== Whole-cell proteome of two wild-type Synechocystis sp. PCC 6803 lines grown photomixotrophically on glucose [1-271 of 1903] ==

Whole cells were collected from two glucose-tolerant wild-type lines of the cyanobacterium Synechocystis sp. PCC 6803 after 72 hours in light with 10 mM glucose (photomixotrophy). The two lines came from different laboratories and behave differently under these conditions. In one, electron transfer from QA to QB inside photosystem II is largely blocked, and this coincides with more of the assembly factor Psb28-2. The other keeps active linear photosynthetic electron flow. Proteins from both lines are pooled here.

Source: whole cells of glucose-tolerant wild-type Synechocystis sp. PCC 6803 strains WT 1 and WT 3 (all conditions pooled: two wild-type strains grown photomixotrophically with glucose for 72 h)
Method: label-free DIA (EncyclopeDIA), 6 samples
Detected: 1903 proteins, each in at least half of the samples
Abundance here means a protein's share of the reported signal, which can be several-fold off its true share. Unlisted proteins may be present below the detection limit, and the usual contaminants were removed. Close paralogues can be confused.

Symbol,Accession,Name,Abundance (ppm)
apcA,Q01951,Allophycocyanin alpha chain,82000
cpcA,Q54715,C-phycocyanin alpha subunit,60000
cpcB,Q54714,C-phycocyanin beta subunit,59000
apcB,Q01952,Allophycocyanin beta chain,39000
cpcC1,P73203,"Phycobilisome 32.1 kDa linker polypeptide, phycocyanin-associated, rod 1",27000
cpcG,P73093,Phycobilisome rod-core linker polypeptide CpcG,26000
cbbL,P54205,Ribulose bisphosphate carboxylase large chain,24000
groEL1,Q05972,Chaperonin GroEL 1,19000
cpcC2,P73204,"Phycobilisome 32.1 kDa linker polypeptide, phycocyanin-associated, rod 2",17000
apcE,Q55544,Phycobiliprotein ApcE,16000
tuf,P74227,Elongation factor Tu,14000
gap2,P80505,Glyceraldehyde-3-phosphate dehydrogenase 2,12000
atpD,P26527,ATP synthase subunit beta,11000
slr2094,P73922,"D-fructose 1,6-bisphosphatase class 2/sedoheptulose 1,7-bisphosphatase",11000
groEL2,P22034,Chaperonin GroEL 2,11000
groES,Q05971,Co-chaperonin GroES,10000
dnaK2,P22358,Chaperone protein DnaK2,9500
cpcD,P73202,"Phycobilisome 8.9 kDa linker polypeptide, phycocyanin-associated, rod",8400
psaE,P12975,Photosystem I reaction center subunit IV,7500
apcC,Q01950,"Phycobilisome 7.8 kDa linker polypeptide, allophycocyanin-associated, core",6900
fbaA,Q55664,Fructose-bisphosphate aldolase class 2,6200
slr1852,P73603,Slr1852 protein,6200
pgk,P74421,Phosphoglycerate kinase,6000
glnA,P77961,Glutamine synthetase,5900
cbbS,P54206,Ribulose bisphosphate carboxylase small subunit,5900
hup,P73418,DNA-binding protein HU,5900
sll1621,P73728,Peroxiredoxin sll1621,5800
prk,P37101,Phosphoribulokinase,5400
atpA,P27179,ATP synthase subunit alpha,5400
psbC,P09193,Photosystem II CP43 reaction center protein,5400
tktA,P73282,Transketolase,5300
rplL,P23349,Large ribosomal subunit protein bL12,4900
slr1198,P73348,Rehydrin,4700
hofG,P73704,General secretion pathway protein G,4600
psbU,Q55332,Photosystem II extrinsic protein U,4400
psbO,P10549,Photosystem II extrinsic protein O,4400
glgC,P52415,Glucose-1-phosphate adenylyltransferase,4300
apcD,P72870,Allophycocyanin subunit alpha-B,4100
gnd,P52208,"6-phosphogluconate dehydrogenase, decarboxylating",3900
petH,Q55318,Ferredoxin--NADP reductase,3300
slr1963,P74102,Orange carotenoid-binding protein,3300
eno,P77972,Enolase,3200
ilvC,P29107,Ketol-acid reductoisomerase (NADP(+)),3200
slr1114,P72627,Slr1114 protein,3100
sll0359,P74426,Sll0359 protein,3100
slr1855,P73606,Slr1855 protein,3000
purC,P73471,Phosphoribosylaminoimidazole-succinocarboxamide synthase,2900
sll1130,P73488,Sll1130 protein,2900
rpsE,P73304,Small ribosomal subunit protein uS5,2800
pnp,P72659,Polyribonucleotide nucleotidyltransferase,2800
ccmM,P72758,Carboxysome assembly protein CcmM,2700
nirA,Q55366,Ferredoxin--nitrite reductase,2600
carB,Q55756,Carbamoyl phosphate synthase large chain,2500
rpoC2,P73334,DNA-directed RNA polymerase subunit beta',2500
psaD,P19569,Photosystem I reaction center subunit II,2500
cpcL,P74625,Photosystem I-associated linker protein CpcL,2500
sqdB,P73128,Sulfolipid biosynthesis protein SqdB,2400
psbQ,P73048,CyanoQ,2400
tal,P72797,Transaldolase,2400
sodB,P77968,Superoxide dismutase [Fe],2400
psaF,P29256,Photosystem I reaction center subunit III,2300
rplE,P73308,Large ribosomal subunit protein uL5,2300
gltS,P55038,Ferredoxin-dependent glutamate synthase 2,2300
sll1784,P73601,Sll1784 protein,2300
rplB,P73317,Large ribosomal subunit protein uL2,2300
slr0244,P72700,Slr0244 protein,2200
serA,P73821,D-3-phosphoglycerate dehydrogenase,2200
sll1785,P73600,Sll1785 protein,2200
lexA,P73722,Transcription regulator LexA,2200
argG,P77973,Argininosuccinate synthase,2200
rpoB,P77965,DNA-directed RNA polymerase subunit beta,2100
sll0576,P74729,HrEpiB,2000
apcF,P74551,Allophycocyanin subunit beta-18,2000
zwf,P73411,Glucose-6-phosphate 1-dehydrogenase,2000
rps1A,P73530,Small ribosomal subunit protein bS1A,1900
ccmK1,P72760,Carboxysome shell protein CcmK1,1900
fusA,P28371,Elongation factor G 1,1900
trxA,P52231,Thioredoxin,1800
glgP,P73546,"Alpha-1,4 glucan phosphorylase",1800
dapL,Q55828,LL-diaminopimelate aminotransferase,1800
petE,P21697,Plastocyanin,1800
psbV,Q55013,Photosystem II extrinsic protein V,1800
gltB,P55037,Ferredoxin-dependent glutamate synthase 1,1700
rpsD,P48939,Small ribosomal subunit protein uS4,1700
ilvD,P74689,Dihydroxy-acid dehydratase,1700
hemF,P72848,Oxygen-dependent coproporphyrinogen-III oxidase,1600
ahcY,P74008,Adenosylhomocysteinase,1600
hemL,Q55665,"Glutamate-1-semialdehyde 2,1-aminomutase",1600
acnB,P74582,Aconitate hydratase B,1600
psbB,P05429,Photosystem II CP47 reaction center protein,1500
sll0529,Q55517,Sll0529 protein,1500
hpf,P74518,Ribosome hibernation promotion factor,1500
psbD,P09192,Photosystem II D2 protein,1500
ppa,P80507,Inorganic pyrophosphatase,1500
slr0453,P74690,Probable phosphoketolase,1500
psaA,P29254,Photosystem I P700 chlorophyll a apoprotein A1,1500
sat,P74241,Sulfate adenylyltransferase,1500
hemE,P54224,Uroporphyrinogen decarboxylase,1500
mrgA,P73321,Protein MrgA,1400
pstB1,Q55196,Phosphate import ATP-binding protein PstB 1,1400
glnB,Q55247,Nitrogen regulatory protein P-II,1400
sll0872,P73565,Sll0872 protein,1400
rplF,P73306,Large ribosomal subunit protein uL6,1400
clpC,Q55662,ATP-dependent Clp protease regulatory subunit,1400
sll0007,Q55678,Sll0007 protein,1400
rplK,P36237,Large ribosomal subunit protein uL11,1400
psbA2,P16033,Photosystem II protein D1 2,1400
rplI,P42352,Large ribosomal subunit protein bL9,1400
slr0483,Q55176,Slr0483 protein,1400
icd,P80046,Isocitrate dehydrogenase [NADP],1400
pgi,P52983,Glucose-6-phosphate isomerase,1400
rplA,P36236,Large ribosomal subunit protein uL1,1400
rpsC,P73314,Small ribosomal subunit protein uS3,1400
tig,Q55511,Trigger factor,1300
acpP,P20804,Acyl carrier protein,1300
sll1762,P73643,Sll1762 protein,1300
pgm,P74643,Phosphoglucomutase,1300
psb28,Q55356,Photosystem II reaction center Psb28 protein,1300
hemB,P77969,Delta-aminolevulinic acid dehydratase,1300
rpsG,P74229,Small ribosomal subunit protein uS7,1300
grpE,Q59978,Protein GrpE,1300
fcl,P72585,GDP-L-fucose synthase,1300
slr1853,P73604,Slr1853 protein,1300
metK,P72871,S-adenosylmethionine synthase,1200
ssl3364,P73654,Ssl3364 protein,1200
slr0821,P74060,Putative sulfur carrier protein slr0821,1200
adk1,P73302,Adenylate kinase 1,1200
rpsJ,P74226,Small ribosomal subunit protein uS10,1200
rpsM,P73299,Small ribosomal subunit protein uS13,1200
psbE,P09190,Cytochrome b559 subunit alpha,1200
slr0552,Q55514,Slr0552 protein,1200
frr,P74456,Ribosome-recycling factor,1200
rpsP,P74410,Small ribosomal subunit protein bS16,1200
rpsB,P74071,Small ribosomal subunit protein uS2,1100
infB,P72689,Translation initiation factor IF-2,1100
slr1128,P72655,Uncharacterized protein slr1128,1100
glgB,P52981,"1,4-alpha-glucan branching enzyme GlgB",1100
rpsI,P73293,Small ribosomal subunit protein uS9,1100
sll1873,P74135,Sll1873 protein,1100
ndhH,P27724,NAD(P)H-quinone oxidoreductase subunit H,1100
katG,P73911,Catalase-peroxidase,1100
purB,P74384,Adenylosuccinate lyase,1100
atpG,P17253,ATP synthase gamma chain,1000
gatA,P73558,Glutamyl-tRNA(Gln) amidotransferase subunit A,1000
moeB,P74344,Probable adenylyltransferase/sulfurtransferase MoeZ,1000
rpsH,P73307,Small ribosomal subunit protein uS8,1000
glnN,P77970,Glutamate--ammonia ligase,1000
prc,P73458,Carboxyl-terminal-processing protease,1000
ssr1480,P73557,RNA-binding protein,1000
glyA,P77962,Serine hydroxymethyltransferase,990
argC,P54899,N-acetyl-gamma-glutamyl-phosphate reductase,980
P72798,P72798,,980
rpoC1,P74177,DNA-directed RNA polymerase subunit gamma,980
glgX,P73608,Glycogen operon protein GlgX,970
sll1559,P74281,Soluble hydrogenase 42 kD subunit,970
rpsR,P48946,Small ribosomal subunit protein bS18,970
sll0185,Q55770,Sll0185 protein,960
aspS,P73851,Aspartate--tRNA(Asp/Asn) ligase,940
htpG,P74702,Heat shock protein,930
pilJ,P73173,PilJ protein,920
futA2,Q55835,Iron uptake protein A2,920
rplC,P73320,Large ribosomal subunit protein uL3,910
purH,P74741,Bifunctional purine biosynthesis protein PurH,910
glgA1,P74521,Glycogen synthase 1,910
sll0822,Q55432,Sll0822 protein,910
valS,Q55522,Valine--tRNA ligase,900
slr0924,Q55386,Slr0924 protein,890
rpoA,P73297,DNA-directed RNA polymerase subunit alpha,890
sll1830,P73120,Sll1830 protein,890
glyS,Q55690,Glycine--tRNA ligase beta subunit,860
amiC,P74390,Negative aliphatic amidase regulator,850
slr1251,P73789,Peptidyl-prolyl cis-trans isomerase slr1251,850
sir,P72854,Sulfite reductase [ferredoxin],840
pilT,P74463,Twitching motility protein,840
serS,P73201,Serine--tRNA ligase,830
rpiA,Q55766,Ribose-5-phosphate isomerase A,820
lpdA,P72740,Dihydrolipoyl dehydrogenase,820
ppc,P74299,Phosphoenolpyruvate carboxylase,800
por,Q59987,Light-dependent protochlorophyllide reductase,800
cphA,P73833,Cyanophycin synthetase,790
argZ,P74535,Bifunctional arginine dihydrolase/ornithine cyclodeaminase ArgZ,790
rplN,P73310,Large ribosomal subunit protein uL14,790
minD,Q55900,Septum site-determining protein MinD,780
aspC,Q55679,Aspartate aminotransferase,780
sll0408,Q55118,Putative thylakoid lumen peptidyl-prolyl cis-trans isomerase sll0408,780
petC2,P26290,Cytochrome b6-f complex iron-sulfur subunit 2,780
gap1,P49433,Glyceraldehyde-3-phosphate dehydrogenase 1,780
glgA2,P72623,Probable glycogen synthase 2,760
pyk2,P73534,Pyruvate kinase 2,760
rplO,P73303,Large ribosomal subunit protein uL15,740
rpsS,P73316,Small ribosomal subunit protein uS19,740
fusB,P74228,Elongation factor G 2,730
atpH,P27180,ATP synthase subunit delta,730
sll0518,Q55466,Sll0518 protein,720
pheT,P74296,Phenylalanine--tRNA ligase beta subunit,710
slr6012,Q6YRT3,Slr6012 protein,710
amiA,P73736,N-acetylmuramoyl-L-alanine amidase,710
rpsK,P73298,Small ribosomal subunit protein uS11,710
slr0923,Q55385,Probable small ribosomal subunit protein cS23,710
guaB,P73853,IMP dehydrogenase subunit,700
lig,P73196,DNA ligase,690
purD,P74232,Phosphoribosylamine--glycine ligase,680
thrS,Q55806,Threonine--tRNA ligase,670
gad,P73043,Glutamate decarboxylase,670
rfbD,P72586,"GDP-mannose 4,6-dehydratase",660
pyrG,P74208,CTP synthase,660
rplJ,P23350,Large ribosomal subunit protein uL10,650
ftsH4,P73437,ATP-dependent zinc metalloprotease FtsH 4,650
tpiA,Q59994,Triosephosphate isomerase,650
slr1342,P74079,Slr1342 protein,640
ccmA,P72864,Carboxysome formation protein,640
slr0708,Q55972,Slr0708 protein,640
leuS,P73274,Leucine--tRNA ligase,640
rplD,P73319,Large ribosomal subunit protein uL4,640
slr1409,P73594,WD repeat-containing protein slr1409,640
sll0446,P74682,Sll0446 protein,640
gshB,P73493,Glutathione synthetase,630
hisD,P73058,Histidinol dehydrogenase,630
slr1410,P73595,Uncharacterized WD repeat-containing protein slr1410,630
sll1663,P72807,Sll1663 protein,630
ilvE,P54691,Probable branched-chain-amino-acid aminotransferase,630
psaC,P32422,Photosystem I iron-sulfur center,620
gltX,Q55778,Glutamate--tRNA ligase,620
opcA,P73720,Putative OxPP cycle protein OpcA,620
slr0049,Q55131,Carboxyaminopropylagmatine dehydrogenase,620
sll0041,Q55445,Putative methyl-accepting chemotaxis protein sll0041,620
murE,Q55469,"UDP-N-acetylmuramoyl-L-alanyl-D-glutamate--2,6-diaminopimelate ligase",620
hoxF,P74024,Hydrogenase subunit,610
rplS,P36239,Large ribosomal subunit protein bL19,610
sll1665,P72805,Sll1665 protein,610
asd,Q55512,Aspartate-semialdehyde dehydrogenase,610
rps1b,P74142,Small ribosomal subunit protein bS1B,600
drgA,Q55233,Protein DrgA,600
cphB,P73832,Cyanophycinase,590
rnj,P54123,Ribonuclease J,590
hemC,P73660,Porphobilinogen deaminase,590
putA,P74275,L-glutamate gamma-semialdehyde dehydrogenase,590
ytfC,P73037,Peptidyl-prolyl cis-trans isomerase,580
acsA,Q55404,Acetyl-coenzyme A synthetase,580
atpF2,P27183,ATP synthase subunit b',570
clpR,P74466,Putative ATP-dependent Clp protease proteolytic subunit-like,570
argD,P73133,Acetylornithine aminotransferase,570
sll1526,P74360,Uncharacterized protein sll1526,570
ftsZ,P73456,Cell division protein FtsZ,560
slr1299,P72834,UDP-glucose 6-dehydrogenase,560
uvrD,P73465,ATP-dependent DNA helicase,560
tsf,P74070,Elongation factor Ts,560
dxr,Q55663,1-deoxy-D-xylulose 5-phosphate reductoisomerase,560
slr1794,P72799,Slr1794 protein,560
chlI,P51634,Magnesium-chelatase subunit ChlI,560
pdhB,P73405,Pyruvate dehydrogenase E1 beta subunit,550
ndhK1,P19050,NAD(P)H-quinone oxidoreductase subunit K 1,550
slr1609,P73004,Long-chain-fatty-acid CoA ligase,550
slr1619,P72897,Slr1619 protein,550
ftsH2,Q55700,ATP-dependent zinc metalloprotease FtsH 2,540
pdhA,P74490,Pyruvate dehydrogenase E1 component subunit alpha,540
secA,Q55709,Protein translocase subunit SecA,540
purA,P73290,Adenylosuccinate synthetase,540
metG,Q55729,Methionine--tRNA ligase,540
dnaK1,Q55154,Chaperone protein dnaK1,530
ssl2874,P74607,Putative regulatory protein ssl2874,530
efp,Q55119,Elongation factor P,530
petA,P26287,Cytochrome f,530
pepA,P73971,Probable cytosol aminopeptidase,520
ssl0352,P74795,Ssl0352 protein,520
topA,P73810,DNA topoisomerase 1,520
sll0051,Q55162,Sll0051 protein,520
slr1617,P72895,Slr1617 protein,510
ftsH3,P72991,ATP-dependent zinc metalloprotease FtsH 3,510
phaB,P73826,Acetoacetyl-CoA reductase,510
slr0670,P72937,Slr0670 protein,510

The light-harvesting phycobilisome dominates the top of the list, with allophycocyanin and phycocyanin subunits and their linker polypeptides, as is typical of cyanobacterial cells. Carbon-fixation and Calvin-cycle enzymes (RuBisCO, phosphoribulokinase, the bifunctional FBPase/SBPase, transketolase) follow, together with GroEL/GroES and the DnaK2 chaperone. The glycogen-synthesis enzyme GlgC and the oxidative pentose phosphate enzyme Gnd are also among the more abundant proteins. Values are percent shares of the total protein signal, not absolute amounts, and the two strains are pooled, so differences between them cannot be read from this list.